**TUFM – Elongation factor Tu, Cavia porcellus [H0VH39]**

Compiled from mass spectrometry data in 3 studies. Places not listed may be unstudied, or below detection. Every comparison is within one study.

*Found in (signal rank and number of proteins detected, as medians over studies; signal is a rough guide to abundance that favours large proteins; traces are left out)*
  retina	#260 of 6600 (1 study)
  sclera	#370 of 6100 (1 study)
  choroid	#690 of 6700 (1 study)
  cochlea	#510 of 1300 (1 study)

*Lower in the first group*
  left ventricle free wall of guinea pig hearts | aortic constriction plus isoproterenol heart failure vs sham control | 1.3× (n=4)